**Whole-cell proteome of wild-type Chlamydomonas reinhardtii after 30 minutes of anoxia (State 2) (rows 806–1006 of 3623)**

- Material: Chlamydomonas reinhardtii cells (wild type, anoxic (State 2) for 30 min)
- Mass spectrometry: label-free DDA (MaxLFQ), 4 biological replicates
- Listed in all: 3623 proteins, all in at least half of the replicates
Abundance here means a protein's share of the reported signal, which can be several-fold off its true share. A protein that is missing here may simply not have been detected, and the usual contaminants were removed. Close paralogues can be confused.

| Rank | Gene | Protein name | Share (%) | Found in |
| --- | --- | --- | --- | --- |
| 806 | CHLRE_06g280950v5 | PYK2 Pyruvate kinase aka Cre06.g280950_4532.1 aka Cre06.g280950_4532.4 aka Cre06.g280950_4532.5 aka Cre06.g280950_4532.2 aka Cre06.g280950_4532.3 | 0.019 | 4/4 |
| 807 | CHLRE_13g590750v5 | HTB21 Histone H2B aka Cre13.g590750_4532.1 | 0.019 | 4/4 |
| 808 | CHLRE_02g145000v5 | ribosome-binding factor A aka RBF1 aka Cre02.g145000_4532.1 | 0.019 | 4/4 |
| 809 | CHLRE_12g498100v5 | EIF3E Eukaryotic translation initiation factor 3, subunit E aka Cre12.g498100_4532.1 | 0.019 | 4/4 |
| 810 | CHLRE_10g462250v5 | REF1 RNA Export Factor aka Cre10.g462250_4532.1 | 0.019 | 4/4 |
| 811 | CHLRE_10g443250v5 | CCT3 T-complex protein 1, gamma subunit aka Cre10.g443250_4532.2 | 0.019 | 4/4 |
| 812 | CHLRE_12g496750v5 | NUO8 NADH:ubiquinone oxidoreductase subunit 8 aka Cre12.g496750_4532.1 | 0.019 | 4/4 |
| 813 | CHLRE_13g577900v5 | __unknown protein__ aka Cre13.g577900_4532.1 | 0.018 | 4/4 |
| 814 | CHLRE_17g696250v5 | __unknown protein__ | 0.018 | 4/4 |
| 815 | CHLRE_07g328200v5 | PSBP6 PsbP-like protein of thylakoid lumen aka Cre07.g328200_4532.1 | 0.018 | 4/4 |
| 816 | CHLRE_01g047550v5 | RAB6 Small Rab-related GTPase aka Cre01.g047550_4532.1 | 0.018 | 4/4 |
| 817 | CHLRE_17g706600v5 | __unknown protein__ aka Cre17.g706600_4532.1 | 0.018 | 4/4 |
| 818 | CHLRE_12g534700v5 | FKB19 peptidyl-prolyl cis-trans isomerase, FKBP-type | 0.018 | 4/4 |
| 819 | CHLRE_17g746597v5 | __unknown protein__ | 0.018 | 4/4 |
| 820 | CHLRE_06g308950v5 | __unknown protein__ aka Cre06.g308950_4532.1 | 0.018 | 4/4 |
| 821 | CHLRE_06g278195v5 | __unknown protein__ aka Cre06.g278195_4532.1 | 0.018 | 4/4 |
| 822 | CHLRE_16g696000v5 | __unknown protein__ aka Cre16.g696000_4532.2 | 0.018 | 4/4 |
| 823 | CHLRE_10g442000v5 | __unknown protein__ aka Cre10.g442000_4532.1 | 0.018 | 4/4 |
| 824 | CHLRE_14g617826v5 | __unknown protein__ aka NUOA11 aka Cre14.g617826_4532.1 | 0.018 | 4/4 |
| 825 | CHLRE_12g483650v5 | __unknown protein__ aka STL1 aka Cre12.g483650_4532.3 aka Cre12.g483650_4532.4 | 0.018 | 4/4 |
| 826 | CHLRE_06g257950v5 | AST4 aspartate aminotransferase aka Cre06.g257950_4532.1 aka Cre06.g257950_4532.2 | 0.018 | 4/4 |
| 827 | CHLRE_13g587050v5 | ERF1 Eukaryotic release factor aka Cre13.g587050_4532.1 | 0.018 | 4/4 |
| 828 | CHLRE_13g576760v5 | __unknown protein__ | 0.018 | 4/4 |
| 829 | CHLRE_12g528700v5 | TRPA1 Tryptophan synthetase alpha subunit aka Cre12.g528700_4532.1 | 0.018 | 4/4 |
| 830 | CreCp.g802269_4532.1 | clpP ATP-dependent Clp protease proteolytic subunit | 0.018 | 4/4 |
| 831 | CHLRE_14g633750v5 | IPB2 Importin beta-3 homolog aka Cre14.g633750_4532.1 | 0.018 | 4/4 |
| 832 | CHLRE_06g262900v5 | PFK1 Phosphofructokinase aka Cre06.g262900_4532.1 | 0.018 | 4/4 |
| 833 | CHLRE_09g409150v5 | QCR10 Ubiquinol:cytochrome c oxidoreductase 10 kDa subunit aka Cre09.g409150_4532.1 | 0.018 | 4/4 |
| 834 | CHLRE_03g208000v5 | __unknown protein__ aka Cre03.g208000_4532.1 | 0.018 | 4/4 |
| 835 | CHLRE_09g409350v5 | RLI1 Fe-S ABC transporter aka Cre09.g409350_4532.1 aka Cre09.g409350_4532.4 aka Cre09.g409350_4532.2 aka Cre09.g409350_4532.3 | 0.018 | 4/4 |
| 836 | YPTC6 | Ras-related protein YPTC6 | 0.018 | 4/4 |
| 837 | Cre15.g638500.t1.2 | CYC1 Ubiquinol:cytochrome c oxidoreductase cytochrome c1 | 0.018 | 4/4 |
| 838 | CHLRE_11g467767v5 | NUO13 NADH:ubiquinone oxidoreductase 18 kDa subunit aka Cre11.g467767_4532.2 | 0.018 | 4/4 |
| 839 | CHLRE_17g742450v5 | Similar to Glutathione S-Transferase | 0.018 | 4/4 |
| 840 | CHLRE_10g449550v5 | PRX3 Peroxiredoxin, type II | 0.018 | 4/4 |
| 841 | CHLRE_09g386735v5 | DLA1 Dihydrolipoamide acetyltransferase | 0.018 | 4/4 |
| 842 | CHLRE_01g001750v5 | TIG1 chloroplast trigger factor aka Cre01.g001750_4532.1 | 0.018 | 4/4 |
| 843 | CHLRE_16g695050v5 | HCD1 3-hydroxyacyl-CoA dehydrogenase aka ECH3 aka Cre16.g695050_4532.1 | 0.018 | 4/4 |
| 844 | CHLRE_16g664600v5 | NUOB16 NADH:ubiquinone oxidoreductase B16.6 subunit aka Cre16.g664600_4532.1 | 0.018 | 4/4 |
| 845 | CHLRE_08g371650v5 | TATB TatB-like sec-independent protein translocon subunit aka TATB1 aka Cre08.g371650_4532.1 | 0.018 | 4/4 |
| 846 | Cre02.g109950.t1.2 | HLIP1 peptidyl-prolyl cis-trans isomerase, FKBP-type aka OHP1 aka Cre02.g109950_4532.1 | 0.018 | 4/4 |
| 847 | CHLRE_01g016528v5 | __unknown protein__ | 0.018 | 4/4 |
| 848 | CHLRE_09g411200v5 | TEF5 Rieske [2Fe-2S] domain, putative, chloroplast location proposed aka PSB33 aka Cre09.g411200_4532.1 | 0.018 | 4/4 |
| 849 | CHLRE_10g449750v5 | PKS1 Type I polyketide synthase | 0.018 | 3/4 |
| 850 | CHLRE_06g250250v5 | ATPVC Vacuolar ATP synthase subunit C aka ATPVC1 aka Cre06.g250250_4532.1 | 0.018 | 4/4 |
| 851 | CHLRE_04g213250v5 | __unknown protein__ | 0.018 | 4/4 |
| 852 | CHLRE_07g341550v5 | Similar to HSP20-like Chaperones aka CCPP23 aka Cre07.g341550_4532.1 | 0.018 | 4/4 |
| 853 | CHLRE_12g493250v5 | FAP358 Flagellar Associated Protein 358 aka Cre12.g493250_4532.1 aka Cre12.g493250_4532.2 aka Cre12.g493250_4532.3 | 0.018 | 4/4 |
| 854 | CHLRE_02g092400v5 | __unknown protein__ aka Cre02.g092400_4532.1 | 0.017 | 4/4 |
| 855 | CHLRE_03g161400v5 | MAA7 Tryptophan synthase beta subunit aka Cre03.g161400_4532.1 | 0.017 | 4/4 |
| 856 | CHLRE_17g717900v5 | PHC1 Pherophorin-chlamydomonas homolog 1 | 0.017 | 4/4 |
| 857 | CHLRE_03g158750v5 | HEL14 DEAD/DEAH box helicase aka Cre03.g158750_4532.1 | 0.017 | 4/4 |
| 858 | CHLRE_16g692901v5 | __unknown protein__ aka Cre16.g692901_4532.1 | 0.017 | 4/4 |
| 859 | CHLRE_06g263300v5 | __unknown protein__ aka Cre06.g263300_4532.1 | 0.017 | 4/4 |
| 860 | CHLRE_17g701700v5 | FAB2 plastid acyl-ACP desaturase aka Cre17.g701700_4532.1 aka Cre17.g701700.t2.1 | 0.017 | 4/4 |
| 861 | CHLRE_12g489750v5 | FAP52 Flagellar Associated Protein 52 aka Cre12.g489750_4532.1 | 0.017 | 4/4 |
| 862 | CHLRE_16g675500v5 | FKB16-5 Peptidyl-prolyl cis-trans isomerase, FKBP-type aka FKB16E aka Cre16.g675500_4532.1 | 0.017 | 4/4 |
| 863 | CHLRE_03g199647v5 | Eukaryotic translation initiation factor 4A3 aka Cre03.g199647_4532.2 | 0.017 | 4/4 |
| 864 | CHLRE_03g190500v5 | GLC2A Glucosidase IIa aka Cre03.g190500_4532.2 aka Cre03.g190500_4532.3 | 0.017 | 4/4 |
| 865 | CHLRE_06g293582v5 | TSL2 Putative leucyl-tRNA synthetase | 0.017 | 4/4 |
| 866 | CHLRE_01g021600v5 | HEL1 DEAD-box RNA helicase aka Cre01.g021600_4532.1 | 0.017 | 4/4 |
| 867 | CHLRE_01g047800v5 | GRX6 Glutaredoxin 6, CGFS type, probably chloroplastic aka Cre01.g047800_4532.1 | 0.017 | 4/4 |
| 868 | CHLRE_01g054500v5 | __unknown protein__ aka Cre01.g054500_4532.1 aka Cre01.g054500_4532.2 | 0.017 | 4/4 |
| 869 | CHLRE_01g006950v5 | FBA1 Fructose-1,6-bisphosphate aldolase aka Cre01.g006950_4532.1 aka Cre01.g006950.t2.1 | 0.017 | 4/4 |
| 870 | CHLRE_09g399250v5 | KIR1 Ketoacid isomerase-like protein aka Cre09.g399250_4532.1 | 0.017 | 4/4 |
| 871 | CHLRE_19g750547v5 | NDA2 thylakoid NADH dehydrogenase | 0.017 | 4/4 |
| 872 | CHLRE_02g107150v5 | __unknown protein__ | 0.017 | 4/4 |
| 873 | CHLRE_17g722750v5 | __unknown protein__ | 0.017 | 4/4 |
| 874 | CHLRE_01g030850v5 | POA4 20S proteasome alpha subunit D aka Cre01.g030850_4532.1 | 0.017 | 4/4 |
| 875 | CHLRE_10g447100v5 | __unknown protein__ aka MRPS105 aka Cre10.g447100_4532.1 | 0.017 | 4/4 |
| 876 | CHLRE_06g250902v5 | METH1 Cobalamin-independent methionine synthase | 0.017 | 4/4 |
| 877 | CHLRE_07g339700v5 | SUFC Iron-sulfur cluster assembly protein aka SUFC1 aka Cre07.g339700_4532.1 | 0.017 | 4/4 |
| 878 | CHLRE_09g397549v5 | __unknown protein__ aka Cre09.g397549_4532.1 | 0.017 | 4/4 |
| 879 | CHLRE_06g288700v5 | GYD1 Glycolate dehydrogenase | 0.017 | 4/4 |
| 880 | CHLRE_03g178250v5 | NUOS6 NADH:ubiquinone oxidoreductase 16.3 kDa subunit aka Cre03.g800338_4532.1 aka Cre03.g178250_4532.1 | 0.017 | 4/4 |
| 881 | CHLRE_12g537050v5 | __unknown protein__ | 0.017 | 4/4 |
| 882 | CHLRE_05g245950v5 | DRP1 Dynamin-related GTPase aka Cre05.g245950_4532.1 | 0.017 | 4/4 |
| 883 | CHLRE_05g245158v5 | __unknown protein__ | 0.017 | 4/4 |
| 884 | CHLRE_06g273300v5 | TST1 Threonyl-tRNA synthetase | 0.017 | 4/4 |
| 885 | CHLRE_02g095150v5 | __unknown protein__ aka Cre02.g095150_4532.1 | 0.017 | 4/4 |
| 886 | CHLRE_07g356600v5 | __unknown protein__ aka Cre07.g356600_4532.1 | 0.017 | 4/4 |
| 887 | CHLRE_08g362900v5 | PSBP4 PsbP-like protein anchored in thylakoid lumen aka Cre08.g362900_4532.1 | 0.017 | 4/4 |
| 888 | CHLRE_11g467759v5 | Similar to AtTic21/PIC1 | 0.016 | 4/4 |
| 889 | CHLRE_02g118500v5 | COPB2 Beta' subunit of COP-I complex aka Cre02.g118500_4532.1 | 0.016 | 4/4 |
| 890 | CHLRE_17g732250v5 | __unknown protein__ | 0.016 | 4/4 |
| 891 | CHLRE_12g484200v5 | GGPS Geranylgeranyl pyrophosphate synthase, putative chloroplast precursor aka GGPS1 aka Cre12.g484200_4532.1 | 0.016 | 4/4 |
| 892 | CHLRE_12g504200v5 | RPS23 Cytosolic 80S ribosomal protein S23 aka Cre12.g504200_4532.1 | 0.016 | 4/4 |
| 893 | CHLRE_08g362450v5 | AMYA2 Alpha-amylase aka AMA2 aka Cre08.g362450_4532.1 aka Cre08.g362450_4532.3 aka Cre08.g362450_4532.2 | 0.016 | 4/4 |
| 894 | CHLRE_10g424450v5 | TOM40 40 kDa translocon at mitochondrial outer envelope membrane aka Cre10.g424450_4532.1 | 0.016 | 4/4 |
| 895 | CHLRE_16g679550v5 | FAP277 Flagellar Associated Protein 277 | 0.016 | 4/4 |
| 896 | CHLRE_17g711750v5 | HTB30 Histone H2B aka Cre17.g711750_4532.1 | 0.016 | 4/4 |
| 897 | CHLRE_07g335200v5 | EFG12 Putative organellar translation elongation factor EFG/EF2 aka Cre07.g335200_4532.1 | 0.016 | 4/4 |
| 898 | CHLRE_16g690500v5 | NHP2 Nucleolar protein, Small subunit of H/ACA snoRNPs aka Cre16.g690500_4532.1 | 0.016 | 4/4 |
| 899 | CHLRE_02g073700v5 | UROD3 Uroporphyrinogen decarboxylase aka Cre02.g073700_4532.1 aka Cre02.g073700.t1.2 | 0.016 | 4/4 |
| 900 | CHLRE_12g558700v5 | FAP67 Flagellar Associated Protein 67 aka Cre12.g558700_4532.1 | 0.016 | 4/4 |
| 901 | CHLRE_01g019250v5 | GME GDP-D-mannose 3',5'-epimerase aka SNE1 aka Cre01.g019250_4532.1 | 0.016 | 4/4 |
| 902 | CHLRE_14g632775v5 | __unknown protein__ aka Cre14.g632775_4532.1 | 0.016 | 4/4 |
| 903 | CHLRE_03g154550v5 | P5CR1 Pyrroline-5-carboxylate reductase | 0.016 | 4/4 |
| 904 | CHLRE_05g232600v5 | __unknown protein__ | 0.016 | 4/4 |
| 905 | Cre05.g800511_4532.1 | __unknown protein__ | 0.016 | 4/4 |
| 906 | CreCp.g802324_4532.1 | ycf1 Forms with TIC20, TIC56 and TIC100 the 1-MD complex mediating chlorolast protein import | 0.016 | 4/4 |
| 907 | CHLRE_06g274650v5 | NUOAF4 Complex I intermediate-associated CIA30 protein, mitochondrial aka Cre06.g274650_4532.1 | 0.016 | 4/4 |
| 908 | CHLRE_02g143000v5 | PLSB1 Glycerol-3-phosphate acyltransferase, chloroplast precursor aka GPAT1 aka Cre02.g143000_4532.1 | 0.016 | 4/4 |
| 909 | CHLRE_03g168700v5 | Phosphoglycolate phosphatase/4-nitrophenylphosphatase | 0.016 | 4/4 |
| 910 | Cre12.g507650.t1.2 | CDJ1 Chloroplast DnaJ-like protein aka Cre12.g507650_4532.1 aka Cre12.g507650.t2.1 | 0.016 | 4/4 |
| 911 | CHLRE_12g524300v5 | CGL71 conserved TPR repeat protein related to YCF37 aka PYG7 aka Cre12.g524300_4532.1 | 0.016 | 4/4 |
| 912 | CHLRE_12g508500v5 | __unknown protein__ aka Cre12.g508500_4532.1 | 0.016 | 4/4 |
| 913 | CHLRE_01g050100v5 | DPD1 Diaminopimelate decarboxylase aka Cre01.g050100_4532.1 | 0.016 | 4/4 |
| 914 | CHLRE_14g628100v5 | Putative hnRNP splicing factor aka Cre14.g628100_4532.1 | 0.016 | 4/4 |
| 915 | CHLRE_09g397200v5 | CCT6 T-complex protein 1, zeta subunit aka Cre09.g397200_4532.2 | 0.015 | 4/4 |
| 916 | CHLRE_05g243050v5 | TRXF2 Thioredoxin f2, chloroplast precursor | 0.015 | 4/4 |
| 917 | CHLRE_06g299000v5 | PRPL21 Chloroplast ribosomal protein L21 aka Cre06.g299000_4532.1 | 0.015 | 4/4 |
| 918 | CHLRE_06g279400v5 | Serine carboxypeptidase | 0.015 | 4/4 |
| 919 | CHLRE_05g234639v5 | CCT4 T-complex protein 1, delta subunit aka Cre05.g234639_4532.1 | 0.015 | 4/4 |
| 920 | CHLRE_16g689647v5 | AGO3 Argonaute-like protein aka Cre16.g689647_4532.1 | 0.015 | 4/4 |
| 921 | CHLRE_05g237700v5 | NOP10 Nucleolar protein, Structural Component of H/ACA snoRNPs aka Cre05.g237700_4532.1 | 0.015 | 4/4 |
| 922 | CHLRE_12g560800v5 | __unknown protein__ aka Cre12.g560800_4532.1 | 0.015 | 4/4 |
| 923 | CHLRE_07g335400v5 | __unknown protein__ aka Cre07.g335400_4532.1 aka Cre07.g335400_4532.2 | 0.015 | 4/4 |
| 924 | CHLRE_12g495650v5 | __unknown protein__ aka Cre12.g495650_4532.1 | 0.015 | 4/4 |
| 925 | CHLRE_03g181300v5 | SHKG1 5-enolpyruvylshikimate-3-phosphate (EPSP) synthase (EC 2.5.1.19) aka Cre03.g181300_4532.1 | 0.015 | 4/4 |
| 926 | CHLRE_11g479050v5 | FKB15-1 Peptidyl-prolyl cis-trans isomerase, FKBP-type aka FKB15A aka Cre11.g479050_4532.1 | 0.015 | 4/4 |
| 927 | CHLRE_12g508000v5 | CIM40 possible chloroplast protein translocon component Tic40 aka Cre12.g508000_4532.3 | 0.015 | 4/4 |
| 928 | CHLRE_08g365632v5 | Phosphoprotein phosphatase 2C-related aka Cre08.g365632_4532.1 | 0.015 | 4/4 |
| 929 | CHLRE_10g444700v5 | SBE3 Starch Branching Enzyme aka Cre10.g444700_4532.1 aka Cre10.g444700_4532.4 aka Cre10.g444700_4532.3 aka Cre10.g444700_4532.2 | 0.015 | 4/4 |
| 930 | CHLRE_06g295400v5 | MCP11 Mitochondrial substrate carrier protein aka Cre06.g295400_4532.1 | 0.015 | 4/4 |
| 931 | CHLRE_09g392500v5 | __unknown protein__ aka Cre09.g392500_4532.1 | 0.015 | 4/4 |
| 932 | CHLRE_03g175200v5 | TOC75 75 kDa translocon at the outer envelope membrane of chloroplasts aka Cre03.g175200_4532.1 | 0.015 | 4/4 |
| 933 | CHLRE_03g153450v5 | __unknown protein__ aka Cre03.g153450_4532.1 | 0.015 | 4/4 |
| 934 | CHLRE_11g467550v5 | Dihydroorotase/amidohydrolase | 0.015 | 4/4 |
| 935 | PSBR | Photosystem II protein PSBR, chloroplastic | 0.015 | 4/4 |
| 936 | CHLRE_02g110350v5 | __unknown protein__ aka Cre02.g110350_4532.1 | 0.015 | 4/4 |
| 937 | CHLRE_09g414850v5 | __unknown protein__ | 0.015 | 4/4 |
| 938 | CHLRE_05g241000v5 | __unknown protein__ aka Cre05.g241000_4532.1 | 0.015 | 4/4 |
| 939 | CHLRE_09g393765v5 | LysM domain-containing protein | 0.015 | 4/4 |
| 940 | CHLRE_12g489700v5 | OTC1 Ornithine carbamoyltransferase aka Cre12.g489700_4532.1 | 0.015 | 4/4 |
| 941 | CHLRE_06g284700v5 | AAT2 Alanine aminotransferase aka Cre06.g284700_4532.2 | 0.015 | 4/4 |
| 942 | CHLRE_15g643600v5 | SUFB Iron-sulfur cluster assembly protein | 0.015 | 4/4 |
| 943 | CHLRE_16g650600v5 | MST1 Mastigoneme-like flagellar protein aka Cre16.g650600_4532.1 | 0.015 | 4/4 |
| 944 | CHLRE_09g394102v5 | GUK2 Guanylate kinase aka Cre09.g394102_4532.1 | 0.015 | 4/4 |
| 945 | Cre09.g396300.t1.2 | PPX1 Protoporphyrinogen oxidase aka Cre09.g396300_4532.1 | 0.015 | 4/4 |
| 946 | CHLRE_04g218100v5 | FAP25 Flagellar Associated Protein 25 | 0.015 | 4/4 |
| 947 | CHLRE_13g565850v5 | COPA1 Alpha subunit of COP-I complex aka Cre13.g565850_4532.1 | 0.015 | 4/4 |
| 948 | CHLRE_06g310750v5 | COPG1 Gamma subunit of COP-I complex aka Cre06.g310750_4532.1 aka Cre06.g310750_4532.2 | 0.015 | 4/4 |
| 949 | CHLRE_03g168450v5 | CCT8 T-complex protein 1, theta subunit aka Cre03.g168450_4532.1 | 0.015 | 4/4 |
| 950 | CHLRE_17g708600v5 | HTB27 Histone H2B aka Cre17.g708600_4532.1 | 0.015 | 4/4 |
| 951 | CHLRE_14g608800v5 | Short-chain dehydrogenase/reductase aka NOL1 aka Cre14.g608800_4532.1 | 0.015 | 4/4 |
| 952 | CHLRE_08g358540v5 | __unknown protein__ aka Cre08.g358540_4532.1 | 0.015 | 4/4 |
| 953 | GPX5 | Glutathione peroxidase-like peroxiredoxin GPX5 | 0.015 | 4/4 |
| 954 | CHLRE_05g242350v5 | Putative calcium-transporting ATPase, endoplasmic reticulum-type aka Cre05.g242350_4532.1 | 0.015 | 4/4 |
| 955 | CHLRE_09g402500v5 | ATPVA2 Vacuolar ATP synthase subunit A aka Cre09.g402500_4532.1 | 0.015 | 4/4 |
| 956 | CHLRE_16g676197v5 | RPN1 26S proteasome regulatory subunit aka Cre16.g676197_4532.1 | 0.015 | 4/4 |
| 957 | CHLRE_04g219950v5 | __unknown protein__ aka Cre04.g219950_4532.1 | 0.014 | 4/4 |
| 958 | CHLRE_16g685573v5 | FAP214 Flagellar Associated Protein 214 aka Cre16.g685573_4532.1 | 0.014 | 4/4 |
| 959 | CHLRE_09g416800v5 | __unknown protein__ aka Cre09.g416800_4532.1 | 0.014 | 4/4 |
| 960 | CHLRE_01g007600v5 | __unknown protein__ aka Cre01.g007600_4532.1 aka Cre01.g007600.t2.1 | 0.014 | 4/4 |
| 961 | CHLRE_05g247450v5 | CGL56 Putative rhodanese-like protein aka Cre05.g247450_4532.2 | 0.014 | 4/4 |
| 962 | CHLRE_13g570350v5 | AKC4 conserved expressed ABC-1 like kinase aka Cre13.g570350_4532.1 | 0.014 | 4/4 |
| 963 | CHLRE_11g467773v5 | __unknown protein__ | 0.014 | 4/4 |
| 964 | CHLRE_03g164600v5 | PMA3 P-type ATPase/cation transporter, plasma membrane aka Cre03.g164600_4532.1 | 0.014 | 4/4 |
| 965 | CHLRE_07g325500v5 | CHLH1 Magnesium chelatase subunit H aka Cre07.g325500_4532.1 | 0.014 | 4/4 |
| 966 | CHLRE_12g503300v5 | __unknown protein__ aka Cre12.g503300_4532.1 | 0.014 | 4/4 |
| 967 | CHLRE_03g176100v5 | __unknown protein__ aka Cre03.g176100_4532.1 | 0.014 | 4/4 |
| 968 | CHLRE_16g670973v5 | GST3 Glutathione S-transferase, similar to Prostaglandin-D Synthase aka GSTS3 aka Cre16.g670973_4532.1 | 0.014 | 4/4 |
| 969 | CHLRE_08g378550v5 | NUOP4 NADH:ubiquinone oxidoreductase 9 kDa subunit | 0.014 | 4/4 |
| 970 | CHLRE_12g549750v5 | FAP4 Flagellar Associated Protein 4 aka Cre12.g549750_4532.1 aka Cre12.g549750_4532.2 | 0.014 | 4/4 |
| 971 | CHLRE_06g306601v5 | ANS1 Anthranilate synthase, alpha subunit aka Cre06.g306601_4532.1 | 0.014 | 4/4 |
| 972 | CHLRE_16g688050v5 | __unknown protein__ aka Cre16.g688050_4532.1 | 0.014 | 4/4 |
| 973 | CHLRE_15g636050v5 | CPLD31 Conserved in the Plant Lineage and Diatoms aka Cre15.g636050_4532.1 | 0.014 | 4/4 |
| 974 | CHLRE_10g422300v5 | PRX6 Peroxiredoxin Q aka Cre10.g422300_4532.1 | 0.014 | 4/4 |
| 975 | CHLRE_06g292550v5 | FAP15 Flagellar Associated Protein 15 aka PP1C aka Cre06.g292550_4532.1 | 0.014 | 4/4 |
| 976 | CHLRE_16g675958v5 | __unknown protein__ | 0.014 | 4/4 |
| 977 | CHLRE_10g421600v5 | TST2 Threonyl-tRNA synthetase aka Cre10.g421600_4532.2 | 0.014 | 4/4 |
| 978 | CHLRE_02g085950v5 | __unknown protein__ aka Cre02.g085950_4532.1 | 0.014 | 4/4 |
| 979 | CHLRE_16g657650v5 | FAP35 Flagellar Associated Protein 35 aka Cre16.g657650_4532.1 | 0.014 | 4/4 |
| 980 | CHLRE_12g500150v5 | ALD5 Aldehyde dehydrogenase | 0.014 | 4/4 |
| 981 | CHLRE_03g204350v5 | CLPR4 inactive subunit of chloroplast ClpP complex | 0.014 | 4/4 |
| 982 | CHLRE_08g379200v5 | CPLD18 Conserved in the Plant Lineage and Diatoms aka Cre08.g379200_4532.1 | 0.014 | 4/4 |
| 983 | CHLRE_07g327350v5 | CDPK8 Calcium/calmodulin-dependent protein kinase aka Cre07.g327350_4532.1 | 0.014 | 4/4 |
| 984 | CHLRE_02g076300v5 | UROD2 Uroporphyrinogen-III decarboxylase | 0.014 | 4/4 |
| 985 | CHLRE_15g641200v5 | MCP28 Mitochondrial substrate carrier protein aka UCP2C aka Cre15.g641200_4532.1 | 0.014 | 4/4 |
| 986 | CHLRE_09g400050v5 | __unknown protein__ | 0.014 | 4/4 |
| 987 | CHLRE_08g378050v5 | NUOP5 NADH:ubiquinone oxidoreductase 16 kDa subunit aka Cre08.g378050_4532.1 | 0.014 | 4/4 |
| 988 | CHLRE_11g467781v5 | FAP151 Flagellar Associated Protein 151 aka ARB1 aka Cre11.g467781_4532.1 aka Cre11.g467781_4532.2 | 0.014 | 4/4 |
| 989 | CHLRE_16g677500v5 | APK1 Adenosine 5'-phosphosulfate kinase | 0.014 | 4/4 |
| 990 | CHLRE_09g394850v5 | TEF24 LrgB-like protein | 0.014 | 4/4 |
| 991 | CHLRE_09g406050v5 | CTP synthase | 0.014 | 4/4 |
| 992 | CHLRE_03g145727v5 | __unknown protein__ aka Cre03.g145727_4532.1 | 0.014 | 4/4 |
| 993 | CHLRE_02g079600v5 | TSF2 Phenylalanyl-tRNA synthetase aka Cre02.g079600_4532.1 | 0.014 | 4/4 |
| 994 | CHLRE_08g385200v5 | SMP3 Small nuclear ribonucleoprotein SmE aka Cre08.g385200_4532.1 | 0.014 | 4/4 |
| 995 | CHLRE_10g434200v5 | __unknown protein__ aka Cre10.g434200_4532.1 | 0.014 | 4/4 |
| 996 | CHLRE_01g004950v5 | Conserved Protein with Putative intracellular protease/amidase domain aka Cre01.g004950_4532.1 | 0.014 | 4/4 |
| 997 | Cre06.g278163.t1.1 | ARG9 Acetylornithine aminotransferase aka Cre06.g278163_4532.1 aka Cre06.g278163_4532.3 aka Cre06.g278163_4532.2 | 0.014 | 4/4 |
| 998 | CHLRE_12g532100v5 | __unknown protein__ aka CTAP3 aka Cre12.g532100_4532.1 | 0.014 | 4/4 |
| 999 | CHLRE_03g207700v5 | FPS1 Farnesyl pyrophosphate synthase | 0.014 | 4/4 |
| 1000 | CHLRE_06g251000v5 | __unknown protein__ aka Cre06.g251000_4532.1 | 0.014 | 4/4 |
| 1001 | CHLRE_17g705400v5 | POA1 20S proteasome alpha subunit A aka Cre17.g705400_4532.1 | 0.014 | 4/4 |
| 1002 | CHLRE_09g396800v5 | Uncharacterized protein | 0.014 | 4/4 |
| 1003 | CHLRE_03g206750v5 | __unknown protein__ | 0.014 | 4/4 |
| 1004 | CHLRE_13g605650v5 | ALD7 Aldehyde dehydrogenase aka ALDH10 aka Cre13.g605650_4532.2 | 0.014 | 4/4 |
| 1005 | CHLRE_16g688550v5 | GSTS1 Glutathione S-transferase aka Cre16.g688550_4532.1 | 0.013 | 4/4 |
| 1006 | CHLRE_06g278165v5 | __unknown protein__ aka Cre06.g278165_4532.1 | 0.013 | 4/4 |